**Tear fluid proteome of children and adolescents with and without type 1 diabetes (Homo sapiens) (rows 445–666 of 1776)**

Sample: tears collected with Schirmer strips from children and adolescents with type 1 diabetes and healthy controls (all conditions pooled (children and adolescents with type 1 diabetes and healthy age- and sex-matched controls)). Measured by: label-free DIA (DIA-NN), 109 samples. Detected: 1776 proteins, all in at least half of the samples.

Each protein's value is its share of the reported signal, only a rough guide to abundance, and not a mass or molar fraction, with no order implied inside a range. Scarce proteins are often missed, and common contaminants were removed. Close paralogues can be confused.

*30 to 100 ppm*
Gene	Name
A1BG	Alpha-1B-glycoprotein
ACP1	Low molecular weight phosphotyrosine protein phosphatase
AK1	Adenylate kinase isoenzyme 1
AKR7A2	Aflatoxin B1 aldehyde reductase member 2
ALDH16A1	Aldehyde dehydrogenase family 16 member A1
ANGPTL1	Angiopoietin-related protein 1
ANPEP	Aminopeptidase N
APEH	Acylamino-acid-releasing enzyme
APOA2	Apolipoprotein A-II
APOE	Apolipoprotein E
ARF4	ADP-ribosylation factor 4
ARPC3	Actin-related protein 2/3 complex subunit 3
ARPC5	Actin-related protein 2/3 complex subunit 5
ATIC	Bifunctional purine biosynthesis protein ATIC
ATP6V1B2	V-type proton ATPase subunit B, brain isoform
ATP6V1G1	V-type proton ATPase subunit G 1
BDH2	Dehydrogenase/reductase SDR family member 6
BLVRA	Biliverdin reductase A
BROX	BRO1 domain-containing protein BROX
CA13	Carbonic anhydrase 13
CANT1	Soluble calcium-activated nucleotidase 1
CAPNS1	Calpain small subunit 1
CAPZA2	F-actin-capping protein subunit alpha-2
CARHSP1	Calcium-regulated heat-stable protein 1
CASP3	Caspase-3
CAST	Calpastatin
CCDC6	Coiled-coil domain-containing protein 6
CCT2	T-complex protein 1 subunit beta
CCT3	T-complex protein 1 subunit gamma
CCT5	T-complex protein 1 subunit epsilon
CEACAM7	Cell adhesion molecule CEACAM7
CHMP3	Charged multivesicular body protein 3
CKAP4	Cytoskeleton-associated protein 4
CLTCL1/CLTC	Clathrin heavy chain 2
COL6A3	Collagen alpha-3(VI) chain
COPB2	Coatomer subunit beta'
CORO1B	Coronin-1B
CPNE3	Copine-3
CRYAB	Alpha-crystallin B chain
CRYM	Ketimine reductase mu-crystallin
CTNNA1	Catenin alpha-1
DCTN1	Dynactin subunit 1
DIAPH1	Protein diaphanous homolog 1
DNPEP	Aspartyl aminopeptidase
DSP	Desmoplakin
EFHD2	EF-hand domain-containing protein D2
EIF4A1	Eukaryotic initiation factor 4A-I
EIF4B	Eukaryotic translation initiation factor 4B
EPB41L1	Band 4.1-like protein 1
ESD	S-formylglutathione hydrolase
EVPL	Envoplakin
F11R	Junctional adhesion molecule A
F12	Coagulation factor XII
FDPS	Farnesyl pyrophosphate synthase
FKBP1A	Peptidyl-prolyl cis-trans isomerase FKBP1A
GALNT6	Polypeptide N-acetylgalactosaminyltransferase 6
GMPPB	Mannose-1-phosphate guanylyltransferase catalytic subunit beta
GMPR2	GMP reductase 2
H2AX	Histone H2AX
H3-7	Histone H3-7
HEXB	Beta-hexosaminidase subunit beta
HNRNPA3	Heterogeneous nuclear ribonucleoprotein A3
HNRNPC	Heterogeneous nuclear ribonucleoproteins C1/C2
HNRNPK	Heterogeneous nuclear ribonucleoprotein K
HSPA4	Heat shock 70 kDa protein 4
HYOU1	Hypoxia up-regulated protein 1
IGHV2-26	Immunoglobulin heavy variable 2-26
IGHV2-70D	Immunoglobulin heavy variable 2-70D
IGHV3-38	Probable non-functional immunoglobulin heavy variable 3-38
IGHV3-49	Immunoglobulin heavy variable 3-49
IGLV3-1	Immunoglobulin lambda variable 3-1
IGLV9-49	Immunoglobulin lambda variable 9-49
IMPA1	Inositol monophosphatase 1
IST1	IST1 homolog
ITIH1	Inter-alpha-trypsin inhibitor heavy chain H1
KRT18	Keratin, type I cytoskeletal 18
LCP1	Plastin-2
LGALS7	Galectin-7
LHPP	Phospholysine phosphohistidine inorganic pyrophosphate phosphatase
LMAN1	Protein ERGIC-53
LSP1	Lymphocyte-specific protein 1
LSR	Lipolysis-stimulated lipoprotein receptor
LXN	Latexin
MAPK1	Mitogen-activated protein kinase 1
MBP	Myelin basic protein
MDH2	Malate dehydrogenase, mitochondrial
MFGE8	Lactadherin
MTAP	S-methyl-5'-thioadenosine phosphorylase
MTHFD1	C-1-tetrahydrofolate synthase, cytoplasmic
MUC1	Mucin-1
MUC16	Mucin-16
MX1	Interferon-induced GTP-binding protein Mx1
MYO6	Unconventional myosin-VI
NAGK	N-acetyl-D-glucosamine kinase
NARS1	Asparagine--tRNA ligase, cytoplasmic
NQO1	NAD(P)H dehydrogenase [quinone] 1
NT5C	5'(3')-deoxyribonucleotidase, cytosolic type
NUDT9	ADP-ribose pyrophosphatase, mitochondrial
PA2G4	Proliferation-associated protein 2G4
PAFAH1B1	Platelet-activating factor acetylhydrolase IB subunit beta
PAM	Peptidyl-glycine alpha-amidating monooxygenase
PDCD4	Programmed cell death protein 4
PDLIM1	PDZ and LIM domain protein 1
PDLIM5	PDZ and LIM domain protein 5
PFKP	ATP-dependent 6-phosphofructokinase, platelet type
PGM2	Phosphopentomutase
PHGDH	D-3-phosphoglycerate dehydrogenase
PLS1	Plastin-1
PMM2	Phosphomannomutase 2
PPA1	Inorganic pyrophosphatase
PPCS	Phosphopantothenate--cysteine ligase
PPP2R2A	Serine/threonine-protein phosphatase 2A 55 kDa regulatory subunit B alpha isoform
PROM1	Prominin-1
PRTN3	Myeloblastin
PSMA5	Proteasome subunit alpha type-5
PSMB10	Proteasome subunit beta type-10
PSMB2	Proteasome subunit beta type-2
PSMB4	Proteasome subunit beta type-4
PSMB8	Proteasome subunit beta type-8
PSMC5	26S proteasome regulatory subunit 8
PSMC6	26S proteasome regulatory subunit 10B
PTGES3	Prostaglandin E synthase 3
PTPA	Serine/threonine-protein phosphatase 2A activator
RAB1A	Ras-related protein Rab-1A
RAB7A	Ras-related protein Rab-7a
RAC1	Ras-related C3 botulinum toxin substrate 1
RACK1	Small ribosomal subunit protein RACK1
RPL12	Large ribosomal subunit protein uL11
RPL17	Large ribosomal subunit protein uL22
RPL22	Large ribosomal subunit protein eL22
RPL23A	Large ribosomal subunit protein uL23
RPL27A	Large ribosomal subunit protein uL15
RPL30	Large ribosomal subunit protein eL30
RPLP0	Large ribosomal subunit protein uL10
RPS15A	Small ribosomal subunit protein uS8
RPS18	Small ribosomal subunit protein uS13
RPS20	Small ribosomal subunit protein uS10
RPS27/RPS27L	Small ribosomal subunit protein eS27
RPS28	Small ribosomal subunit protein eS28
RPS3A	Small ribosomal subunit protein eS1
RPS4X	Small ribosomal subunit protein eS4, X isoform
RPS8	Small ribosomal subunit protein eS8
S100A13	Protein S100-A13
S100P	Protein S100-P
SARG	Specifically androgen-regulated gene protein
SEPTIN2	Septin-2
SEPTIN7	Septin-7
SEPTIN9	Septin-9
SERPINB2	Plasminogen activator inhibitor 2
SERPINF1	Pigment epithelium-derived factor
SH3GL1	Endophilin-A2
SH3GLB2	Endophilin-B2
SIL1	Nucleotide exchange factor SIL1
ST3GAL1	CMP-N-acetylneuraminate-beta-galactosamide-alpha-2,3-sialyltransferase 1
STAT1	Signal transducer and activator of transcription 1-alpha/beta
STK39	STE20/SPS1-related proline-alanine-rich protein kinase
TACSTD2	Tumor-associated calcium signal transducer 2
TCP1	T-complex protein 1 subunit alpha
TKFC	Triokinase/FMN cyclase
TRIP10	Cdc42-interacting protein 4
TUBB/TUBB2A	Tubulin beta chain
TXNDC17	Thioredoxin domain-containing protein 17
TXNL1	Thioredoxin-like protein 1
UBE2N	Ubiquitin-conjugating enzyme E2 N
UBE2V1/UBE2V2	Ubiquitin-conjugating enzyme E2 variant 1
USP5	Ubiquitin carboxyl-terminal hydrolase 5
VIM	Vimentin
XDH	Xanthine dehydrogenase/oxidase
XPNPEP1	Xaa-Pro aminopeptidase 1
YWHAH	14-3-3 protein eta

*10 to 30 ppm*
Gene	Name
ALDH7A1	Alpha-aminoadipic semialdehyde dehydrogenase
AMBP	Protein AMBP
BCAP31	B-cell receptor-associated protein 31
BPNT1	3'(2'),5'-bisphosphate nucleotidase 1
BTD	Biotinidase
BZW1	eIF5-mimic protein 2
CHMP5	Charged multivesicular body protein 5
CLINT1	Clathrin interactor 1
COX6C	Cytochrome c oxidase subunit 6C
CRYZ	Quinone oxidoreductase
DBNL	Drebrin-like protein
DDTL/DDT	D-dopachrome decarboxylase-like protein
DNAJC10	DnaJ homolog subfamily C member 10
DYNC1H1	Cytoplasmic dynein 1 heavy chain 1
ERO1A	ERO1-like protein alpha
ERP44	Endoplasmic reticulum resident protein 44
FAM3B	Protein FAM3B
FLNB	Filamin-B
FN1	Fibronectin
GDI1	Rab GDP dissociation inhibitor alpha
GOT1	Aspartate aminotransferase, cytoplasmic
GRHPR	Glyoxylate reductase/hydroxypyruvate reductase
HMGB2	High mobility group protein B2
HNRNPU	Heterogeneous nuclear ribonucleoprotein U
IGHV3OR15-7	Immunoglobulin heavy variable 3/OR15-7 (pseudogene)
IMUP	Immortalization up-regulated protein
ITIH4	Inter-alpha-trypsin inhibitor heavy chain H4
KRAS	GTPase KRas
KYNU	Kynureninase
NIT2	Omega-amidase NIT2
OXSR1	Serine/threonine-protein kinase OSR1
PDIA6	Protein disulfide-isomerase A6
PGLYRP2	N-acetylmuramoyl-L-alanine amidase
PLEC	Plectin
PSMD12	26S proteasome non-ATPase regulatory subunit 12
RAB1B	Ras-related protein Rab-1B
RDX	Radixin
RPL10A	Large ribosomal subunit protein uL1
RPL23	Large ribosomal subunit protein uL14
RPN1	Dolichyl-diphosphooligosaccharide--protein glycosyltransferase subunit 1
RPS10	Small ribosomal subunit protein eS10
RPS7	Small ribosomal subunit protein eS7
SEC31A	Protein transport protein Sec31A
SPTAN1	Spectrin alpha chain, non-erythrocytic 1
SRPRA	Signal recognition particle receptor subunit alpha
STARD10	START domain-containing protein 10
TPM4	Tropomyosin alpha-4 chain
TPP1	Tripeptidyl-peptidase 1
TWF1	Twinfilin-1
VPS35	Vacuolar protein sorting-associated protein 35
VPS4B	Vacuolar protein sorting-associated protein 4B
VWA5A	von Willebrand factor A domain-containing protein 5A